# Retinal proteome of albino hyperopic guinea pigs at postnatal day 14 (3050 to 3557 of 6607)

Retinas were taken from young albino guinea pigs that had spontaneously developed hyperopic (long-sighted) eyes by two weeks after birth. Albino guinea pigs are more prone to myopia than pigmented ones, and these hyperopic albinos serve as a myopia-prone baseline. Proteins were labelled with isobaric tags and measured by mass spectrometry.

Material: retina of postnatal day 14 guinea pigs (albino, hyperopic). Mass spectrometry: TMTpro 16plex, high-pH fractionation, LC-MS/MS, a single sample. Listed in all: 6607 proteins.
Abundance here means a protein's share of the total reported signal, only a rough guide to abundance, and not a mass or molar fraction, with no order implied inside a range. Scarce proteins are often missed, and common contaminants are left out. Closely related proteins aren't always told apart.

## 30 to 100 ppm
Thiolase_N domain-containing protein (A0A286X9D9); FHA domain-containing protein (A0A286XEZ5); GCS light chain (A0A286XGG1); Ig-like domain-containing protein (A0A286XJE0); WD_REPEATS_REGION domain-containing protein (AAMP); AA_TRNA_LIGASE_II_ALA domain-containing protein (AARS2); AB hydrolase-1 domain-containing protein (ABHD6); MPN domain-containing protein (Abraxas2); Acetyl-CoA acyltransferase 1 (Acaa1).
Acyl-CoA dehydrogenase long chain (ACADL); Carboxylic ester hydrolase (AchE); Uncharacterized protein (ACP2); Acetyl-coenzyme A synthetase (ACSS2); Uncharacterized protein (ACTL6B); Adenosine deaminase, RNA specific B1 (ADARB1); Adhesion G protein-coupled receptor B3 (ADGRB3); Uncharacterized protein (ADGRL2); Uncharacterized protein (ADO).
Uncharacterized protein (AFF4); Uncharacterized protein (AGO3); 1-acyl-sn-glycerol-3-phosphate acyltransferase (AGPAT1); Non-specific serine/threonine protein kinase (AKT1); Uncharacterized protein (ALG11); AMP deaminase (AMPD3); ANK_REP_REGION domain-containing protein (ANKRD17); ANK_REP_REGION domain-containing protein (ANKRD46); Uncharacterized protein (ANKS1B).
Uncharacterized protein (AP3B1); Clat_adaptor_s domain-containing protein (AP3S2); Apolipoprotein A-I (APOA1); Uncharacterized protein (APPL2); Uncharacterized protein (AQP5); AH domain-containing protein (ARFIP1); AH domain-containing protein (ARFIP2); Uncharacterized protein (ARPP19); UBX domain-containing protein (ASPSCR1).
ATPase family, AAA domain containing 2B (ATAD2B); Alpha-tubulin N-acetyltransferase 1 (ATAT1); Arginyl-tRNA--protein transferase 1 (ATE1); Uncharacterized protein (ATP6AP2); CUE domain-containing protein (AUP1); Galactosylgalactosylxylosylprotein 3-beta-glucuronosyltransferase (B3GAT3); BRISC and BRCA1 A complex member 2 (BABAM2); BH4_2 domain-containing protein (BCL2L2); Uncharacterized protein (BDH1).
BH3-interacting domain death agonist (BID); Uncharacterized protein (BORCS5); Phosphoglycerate mutase (BPGM); BRX1, biogenesis of ribosomes (BRIX1); Uncharacterized protein (BTAF1); BTB domain-containing protein (BTBD17); Uncharacterized protein (C11orf98); Protein CUSTOS (C12orf43); Uncharacterized protein (C17orf75).
C1q domain-containing protein (C1QL1); Complement C4 (C4); Uncharacterized protein (C5orf24); RAB7A interacting MON1-CCZ1 complex subunit 1 (C5orf51); Cilia- and flagella-associated protein 418 (C8orf37); Uncharacterized protein (CAB39L); Uncharacterized protein (CADM4); Uncharacterized protein (CAMSAP2); DUF4525 domain-containing protein (CCDC126).
Uncharacterized protein (CCDC136); CCDC50_N domain-containing protein (CCDC50); CYCLIN domain-containing protein (CCNY); Uncharacterized protein (Ccz1); Tetraspanin (CD9); UBIQUITIN_CONJUGAT_2 domain-containing protein (CDC34); Protein kinase domain-containing protein (CDK12); Uncharacterized protein (CDK2AP1); Protein kinase domain-containing protein (Cdk9).
Uncharacterized protein (Cdr2); Uncharacterized protein (CELF3); Uncharacterized protein (CEP68); Carn_acyltransf domain-containing protein (CHAT); Chromodomain helicase DNA binding protein 2 (CHD2); Chromodomain-helicase-DNA-binding protein 8 (CHD8); Uncharacterized protein (CHMP1A); Uncharacterized protein (Chmp3); Uncharacterized protein (CHMP5).
Uncharacterized protein (CHP1); Probable cytosolic iron-sulfur protein assembly protein CIAO1 (CIAO1); H(+)/Cl(-) exchange transporter 3 (CLCN3); C-type lectin domain-containing protein (CLEC3B); Uncharacterized protein (CLNS1A); ATP-dependent Clp protease proteolytic subunit (CLPP); Uncharacterized protein (CLPX); HpcH_HpaI domain-containing protein (CLYBL); Uncharacterized protein (CMSS1).
NOT2_3_5 domain-containing protein (CNOT2); Consortin_C domain-containing protein (CNST); Uncharacterized protein (CNTFR); CHCH domain-containing protein (COA4); Cog4 domain-containing protein (COG4); Uncharacterized protein (COG5); Uncharacterized protein (Cog8); Collagen type XVIII alpha 1 chain (COL18A1); C-type lectin domain-containing protein (COLEC12).
COMM domain-containing protein (COMMD9); PCI domain-containing protein (COPS8); Clat_adaptor_s domain-containing protein (COPZ1); Uncharacterized protein (COX17); Uncharacterized protein (COX7C); RRM domain-containing protein (CPEB3); Uncharacterized protein (CPNE3); Carn_acyltransf domain-containing protein (CRAT); Uncharacterized protein (CREB1).
Uncharacterized protein (CRIP2); Uncharacterized protein (CRKL); BetaB1-crystallin (Crybb1); GammaC-crystallin (Crygc); PKS_ER domain-containing protein (CRYZL1); Protein kinase domain-containing protein (CSNK1G3); MIF4G domain-containing protein (CTIF); Carboxypeptidase (CTSA); Uncharacterized protein (CTSV).
BPTF-associated chromatin complex component 1 (CUNH17orf49); Coxsackievirus and adenovirus receptor homolog (CXADR); Cytochrome b5 heme-binding domain-containing protein (CYB5A); Uncharacterized protein (CYBC1); Cytochrome b (cytb); Uncharacterized protein (CYTH1); WD_REPEATS_REGION domain-containing protein (Dcaf4); DDA1 domain-containing protein (DDA1); ATP-dependent RNA helicase DDX54 (DDX54).
Uncharacterized protein (DDX56); Uncharacterized protein (DENND4C); Uncharacterized protein (DHRS3); Uncharacterized protein (DHRS7B); Uncharacterized protein (Diablo); Uncharacterized protein (DMAP1); Dematin actin binding protein (DMTN); Dmx like 1 (DMXL1); Uncharacterized protein (DNAJC16).
DNA (cytosine-5)-methyltransferase (DNMT1); Uncharacterized protein (DPP9); Dystrobrevin (DTNA); Uncharacterized protein (DYNC2H1); Dynein light chain roadblock (DYNLRB1); ACB domain-containing protein (ECI2); Uncharacterized protein (EIF4ENIF1); ELAV-like protein (ELAVL3); Elongator complex protein 3 (ELP3).
ER membrane protein complex subunit 4 (EMC4); Uncharacterized protein (EP400); ENTH domain-containing protein (EPN2); ERCC4 domain-containing protein (ERCC4); WD_REPEATS_REGION domain-containing protein (Ercc8); Uncharacterized protein (ERGIC3); Exonuclease domain-containing protein (ERI3); WH1 domain-containing protein (EVL); Exocyst complex component 2 (EXOC2).
Uncharacterized protein (EXOC3); Uncharacterized protein (EXOC5); HRDC domain-containing protein (EXOSC10); Amidase domain-containing protein (FAAH); FABP domain-containing protein (FABP7); UBX domain-containing protein (FAF2); Hyccin PI4KA lipid kinase complex subunit 2 (FAM126B); Uncharacterized protein (FAM151B); Uncharacterized protein (FAM234B).
LRAT domain containing 2 (FAM84B); Uncharacterized protein (FAM98A); Uncharacterized protein (FBLL1); Uncharacterized protein (FGD4); Fibroblast growth factor (FGF2); Peptidylprolyl isomerase (FKBP10); Formin binding protein 1 like (FNBP1L); Uncharacterized protein (FNTA); Uncharacterized protein (FOLH1).
Fucokinase domain-containing protein (FPGT); FXYD domain containing ion transport regulator 1 (FXYD1); G_PROTEIN_RECEP_F3_4 domain-containing protein (GABBR2); Uncharacterized protein (GALK2); Ribosome-releasing factor 2, mitochondrial (GFM2); Uncharacterized protein (GGA3); Uncharacterized protein (GID8); Uncharacterized protein (Glrx3); SAND domain-containing protein (GMEB2).
NTP_transferase domain-containing protein (GMPPA); Uncharacterized protein (GNAO1); GRIP domain-containing protein (GOLGA1); Uncharacterized protein (GON7); Golgi SNAP receptor complex member 1 (GOSR1); Uncharacterized protein (Gosr2); Uncharacterized protein (GPCPD1); PKD domain-containing protein (GPNMB); G_PROTEIN_RECEP_F1_2 domain-containing protein (GPR37).
G_PROTEIN_RECEP_F3_4 domain-containing protein (GRM6); Uncharacterized protein (GTF2F1); WD_REPEATS_REGION domain-containing protein (GTF3C2); Nucleolar GTP-binding protein 1 (GTPBP4); Guanylate cyclase (GUCY2F); BRCT domain-containing protein (H0UX17); Ig-like domain-containing protein (H0V0F4); Uncharacterized protein (H6PD); AA_TRNA_LIGASE_II domain-containing protein (HARS2).
Histone acetyltransferase type B catalytic subunit (HAT1); Histone deacetylase (HDAC5); UBP-type domain-containing protein (HDAC6); Uncharacterized protein (HECTD3); Ig-like domain-containing protein (HEPACAM); Beta-hexosaminidase (Hexa); HMG box domain-containing protein (HMG20A); High mobility group AT-hook 2 (HMGA2); WH1 domain-containing protein (Homer3).
Fes1 domain-containing protein (HSPBP1); Nudix hydrolase domain-containing protein (IDI1); Uncharacterized protein (IFT22); Uncharacterized protein (IGLON5); Uncharacterized protein (IGSF11); Immunoglobin superfamily member 21 (IGSF21); Integrator complex subunit 3 (INTS3); Importin N-terminal domain-containing protein (IPO13); Iron responsive element binding protein 2 (IREB2).
Fe-S_biosyn domain-containing protein (ISCA2); NifU_N domain-containing protein (ISCU); E3 ubiquitin-protein ligase (ITCH); Uncharacterized protein (JAGN1); Uncharacterized protein (JAM3); Uncharacterized protein (JCAD); JmjC domain-containing protein (JMJD6); Junction mediating and regulatory protein, p53 cofactor (JMY); ANK_REP_REGION domain-containing protein (KANK1).
Multifunctional fusion protein (KATNAL1); Katanin p80 WD40 repeat-containing subunit B1 (KATNB1); BTB domain-containing protein (KBTBD3); BTB domain-containing protein (KCTD12); CAP10 domain-containing protein (KDELC1); Uncharacterized protein (KIAA0319L); Uncharacterized protein (Kifap3); Kin17_mid domain-containing protein (KIN); Aminotran_1_2 domain-containing protein (Kyat1).
Uncharacterized protein (L3HYPDH); Lactamase_B domain-containing protein (LACTB2); Uncharacterized protein (LAMTOR5); Allergen lipocalin Cav p 1 isoform 2 precusrsor (lcn); LID domain-containing protein (LDB1); PCI domain-containing protein (LENG8); Uncharacterized protein (LGMN); Nudix hydrolase domain-containing protein (LOC100718706); IF rod domain-containing protein (LOC100732369).
Calponin-homology (CH) domain-containing protein (LOC106027361); Uncharacterized protein (LRIT1); Uncharacterized protein (LRIT3); Uncharacterized protein (LRRC14); Uncharacterized protein (LSM14B); U6 snRNA-associated Sm-like protein LSm3 (LSM3); U6 snRNA-associated Sm-like protein LSm8 (LSM8); UPAR/Ly6 domain-containing protein (LY6H); Uncharacterized protein (Lyar).
LysM domain-containing protein (LYSMD1); Uncharacterized protein (MAGI2); Uncharacterized protein (MAGI3); Alpha-mannosidase (Man2b1); Uncharacterized protein (MAP7D1); Mitogen-activated protein kinase (MAPK12); Mitogen-activated protein kinase (MAPK9); MBD domain-containing protein (MBD2); Uncharacterized protein (MCRIP1).
MAM domain containing glycosylphosphatidylinositol anchor 2 (MDGA2); Bin3-type SAM domain-containing protein (MEPCE); Uncharacterized protein (MICU1); Uncharacterized protein (MICU3); Uncharacterized protein (MID1); Uncharacterized protein (MINPP1); MLLT1, super elongation complex subunit (MLLT1); WD_REPEATS_REGION domain-containing protein (MLST8); DOMON domain-containing protein (MOXD1).
Uncharacterized protein (MPDU1); Double-strand break repair protein (MRE11); MRP-L46 domain-containing protein (MRPL46); Uncharacterized protein (MRPS2); Uncharacterized protein (MRPS22); Uncharacterized protein (MRPS31); Alpha-ketoglutarate dehydrogenase subunit 4 (MRPS36); S5 DRBM domain-containing protein (MRPS5); Fatty acid hydroxylase domain-containing protein (MSMO1).
DUF4482 domain-containing protein (MTCL1); Methylenetetrahydrofolate dehydrogenase (NADP+ dependent) 1 like (MTHFD1L); Myotubularin related protein 7 (MTMR7); MTSS1L, I-BAR domain containing (MTSS1L); Uncharacterized protein (MVP); Uncharacterized protein (Myo5b); Uncharacterized protein (NAALAD2); AAA domain-containing protein (NAV1); Uncharacterized protein (NDUFA5).
Acyl carrier protein (NDUFAB1); Uncharacterized protein (NDUFB7); Uncharacterized protein (NECTIN2); NIMA related kinase 7 (NEK7); Uncharacterized protein (NELFCD); RRM domain-containing protein (NELFE); Uncharacterized protein (NEMF); Nuclear factor 1 (NFIX); Aminotran_5 domain-containing protein (Nfs1).
Uncharacterized protein (NKIRAS1); Uncharacterized protein (Nop16); NOVA alternative splicing regulator 2 (NOVA2); ML domain-containing protein (NPC2); Flavodoxin_2 domain-containing protein (NQO2); Protein kinase domain-containing protein (NRBP1); DUF2040 domain-containing protein (NSRP1); Cytosolic Fe-S cluster assembly factor NUBP2 (NUBP2); Uncharacterized protein (NUDT12).
Nudix hydrolase domain-containing protein (Nudt15); Nudix hydrolase domain-containing protein (Nudt4); Uncharacterized protein (NUFIP2); WD_REPEATS_REGION domain-containing protein (NUP37); P4Hc domain-containing protein (OGFOD1); Uncharacterized protein (OSTF1); OTU domain-containing protein (OTUD4); OTU domain-containing protein (OTUD6B); Uncharacterized protein (OTUD7B).
AKAP2_C domain-containing protein (PALM2AKAP2); Uncharacterized protein (PAX6); Homeobox domain-containing protein (PBX1); Uncharacterized protein (PCDH7); Phosphodiesterase (PDE3A); Uncharacterized protein (PEF1); Pex14_N domain-containing protein (PEX14); Uncharacterized protein (PFDN5); 6PF2K domain-containing protein (PFKFB4).
Uncharacterized protein (PHF14); JmjC domain-containing protein (PHF2); Uncharacterized protein (PHF8); Phosphorylase b kinase regulatory subunit (PHKA2); Uncharacterized protein (PHYH); Uncharacterized protein (PIAS3); GPI-anchor transamidase (PIGK); Phosphoinositide kinase, FYVE-type zinc finger containing (PIKFYVE); Phosphatidylinositol-4,5-bisphosphate 4-phosphatase (PIP4P1).
Uncharacterized protein (PKP4); Phospholipase B-like (PLBD2); Fe2OG dioxygenase domain-containing protein (PLOD1); Procollagen-lysine,2-oxoglutarate 5-dioxygenase 2 (PLOD2); Uncharacterized protein (PNISR); Lactamase_B domain-containing protein (PNKD); ApaG domain-containing protein (POLDIP2); Protein phosphatase, Mg2+/Mn2+ dependent 1F (PPM1F); PPM-type phosphatase domain-containing protein (PPM1J).
Serine/threonine-protein phosphatase (PPP1CB); PRA1 family protein (PRAF2); Uncharacterized protein (PRCD); Uncharacterized protein (PRKAG1); DHHA2 domain-containing protein (PRUNE1); Uncharacterized protein (PSME3); Uncharacterized protein (PTCD3); Prostaglandin reductase 1 (PTGR1); Uncharacterized protein (PTN).
Tyrosine-protein phosphatase non-receptor type (PTPN1); tRNA pseudouridine synthase (PUS1); Pyrroline-5-carboxylate reductase (Pycr2); Mago-bind domain-containing protein (PYM1); Murinoglobulin (Q60488); Ubiquitin carboxyl-terminal hydrolase (Q80XX5); Nicotinate-nucleotide pyrophosphorylase [carboxylating] (Qprt); Uncharacterized protein (RAB1B); Uncharacterized protein (RAB4A).
Uncharacterized protein (Rac3); Uncharacterized protein (RALGPS2); RRM domain-containing protein (RALYL); Uncharacterized protein (RANBP6); Uncharacterized protein (RAP1A); Uncharacterized protein (RAP2B); Uncharacterized protein (RASA1); Uncharacterized protein (RASAL2); Ribokinase (RBKS).
RRM domain-containing protein (RBM3); Uncharacterized protein (RBM5); RING-type domain-containing protein (RBX1); Uncharacterized protein (RCN3); Uncharacterized protein (RCOR3); Uncharacterized protein (Rdh10); Receptor expression-enhancing protein (REEP1); Receptor expression-enhancing protein (REEP5); Reelin (RELN).
Uncharacterized protein (REPS1); Flavokinase domain-containing protein (RFK); Protein RFT1 homolog (Rft1); G_PROTEIN_RECEP_F1_2 domain-containing protein (RGR); Uncharacterized protein (RHOG); Replication timing regulatory factor 1 (RIF1); Uncharacterized protein (Rmdn2); Ring finger protein 113A (Rnf113a); Uncharacterized protein (RNF114).
Rho-associated protein kinase (ROCK1); Uncharacterized protein (RRP1B); WD_REPEATS_REGION domain-containing protein (RRP9); Uncharacterized protein (RSBN1); Uncharacterized protein (RSU1); S_100 domain-containing protein (S100A13); Sin3A associated protein 130 (SAP130); SR-related CTD associated factor 1 (SCAF1); Ig-like domain-containing protein (SCN2B).
SCY1 like pseudokinase 2 (SCYL2); Uncharacterized protein (SDCBP); Uncharacterized protein (SDF2L1); Protein transport protein SEC23 (SEC23B); Protein transport protein Sec61 subunit beta (SEC61B); SEC63 homolog, protein translocation regulator (SEC63); Sep15_SelM domain-containing protein (Selenof); SERPIN domain-containing protein (SERPINA3); Uncharacterized protein (SEZ6L2).
Uncharacterized protein (SHPRH); Deacetylase sirtuin-type domain-containing protein (SIRT1); Homeobox domain-containing protein (SIX6); Phosphate transporter (SLC20A2); Uncharacterized protein (SLC25A1); Uncharacterized protein (SLC25A20); Uncharacterized protein (SLC25A33); Uncharacterized protein (SLC27A4); Aa_trans domain-containing protein (SLC38A1).
Uncharacterized protein (SLC7A8); Uncharacterized protein (SLC8A3); Mothers against decapentaplegic homolog (SMAD4); Arf-GAP domain-containing protein (SMAP2); Uncharacterized protein (SMPD4); Synaptosomal-associated protein (SNAP23); SNARE-associated protein Snapin (SNAPIN); Small nuclear ribonucleoprotein G (Snrpg); PX domain-containing protein (SNX4).
Sorbin and SH3 domain containing 1 (SORBS1); Uncharacterized protein (SORL1); Sortilin (SORT1); Uncharacterized protein (SPARCL1); Uncharacterized protein (SPCS1); DAGKc domain-containing protein (SPHK1); B30.2/SPRY domain-containing protein (SPRYD4); SRSF protein kinase 1 (SRPK1); Uncharacterized protein (SSR4).
Uncharacterized protein (SSU72); Non-specific serine/threonine protein kinase (STK38); Syntaxin-18_N domain-containing protein (STX18); t-SNARE coiled-coil homology domain-containing protein (STX5); t-SNARE coiled-coil homology domain-containing protein (STX6); SUN domain-containing protein (SUN1); SUN domain-containing protein (SUN2); SURF1-like protein (SURF1); Uncharacterized protein (SURF4).
RING-type domain-containing protein (SYVN1); TFIID_20kDa domain-containing protein (TAF12); TAFH domain-containing protein (TAF4); TAF domain-containing protein (TAF6); Phosphatidate cytidylyltransferase, mitochondrial (TAMM41); Uncharacterized protein (TANGO2); Tax1 binding protein 1 (TAX1BP1); Protein kinase domain-containing protein (TBK1); RAP domain-containing protein (TBRG4).
DLH domain-containing protein (TEX30); Uncharacterized protein (THBD); Thrombospondin type 1 domain containing 7A (THSD7A); CYTH domain-containing protein (THTPA); zf-Tim10_DDP domain-containing protein (TIMM8B); zf-Tim10_DDP domain-containing protein (TIMM9); Transmembrane 9 superfamily member (TM9SF4); Calcium load-activated calcium channel (TMCO1); Uncharacterized protein (TMEM209).
Uncharacterized protein (TMEM231); Uncharacterized protein (TMEM35A); Uncharacterized protein (TNIK); Translocase of outer mitochondrial membrane 40 like (TOMM40L); Torsin (TOR1A); HMG box domain-containing protein (TOX4); HSac2 domain-containing protein (TPRG1L); TNF receptor-associated factor (TRAF2); TNF receptor-associated factor (TRAF3).
Uncharacterized protein (Trappc2); Uncharacterized protein (TRIM33); Uncharacterized protein (TRIO); tRNA (guanine(26)-N(2))-dimethyltransferase (TRMT1); Uncharacterized protein (TRMT112); Uncharacterized protein (TSC1); Uncharacterized protein (TSR2); TPR_REGION domain-containing protein (TTC27); Golgi apparatus membrane protein TVP23 homolog (Tvp23b).
Thioredoxin domain-containing protein (TXNDC9); UBIQUITIN_CONJUGAT_2 domain-containing protein (UBE2H); Uncharacterized protein (UBP1); E3 ubiquitin-protein ligase (UBR3); Ubiquitin protein ligase E3 component n-recognin 5 (UBR5); UDP-glucose 6-dehydrogenase (UGDH); Uncharacterized protein (UHRF2); Uncharacterized protein (UPF2); Uncharacterized protein (UQCR10).
Uroporphyrinogen decarboxylase (UROD); Uncharacterized protein (USP8); VPS37 C-terminal domain-containing protein (VPS37A); CNH domain-containing protein (VPS39); Uncharacterized protein (VPS4B); VPS8, CORVET complex subunit (VPS8); Protein kinase domain-containing protein (VRK1); t-SNARE coiled-coil homology domain-containing protein (VTI1A); WH2 domain-containing protein (WASF3).
Uncharacterized protein (WBP4); WD_REPEATS_REGION domain-containing protein (WDR19); Uncharacterized protein (WDR26); WD_REPEATS_REGION domain-containing protein (WDR70); Uncharacterized protein (WDR81); Nt_Gln_amidase domain-containing protein (WDYHV1); Uncharacterized protein (XPO4); PKS_ER domain-containing protein (ZADH2); Zinc finger MYM-type containing 2 (ZMYM2).
Uncharacterized protein (ZMYM3); C2H2-type domain-containing protein (ZNF428); Uncharacterized protein (ZNF800); Uncharacterized protein (ZW10).